**btbd17b, BTB (POZ) domain-containing 17b, Danio rerio [A0A2R8QB83]**

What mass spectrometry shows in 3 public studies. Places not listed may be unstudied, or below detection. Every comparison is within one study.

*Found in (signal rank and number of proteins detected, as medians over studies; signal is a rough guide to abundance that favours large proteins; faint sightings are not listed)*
tectum and habenula; rank 490 of 720 (1 study)
eye; rank 1100 of 2700 (1 study)
larva; rank 3600 of 6000 (1 study)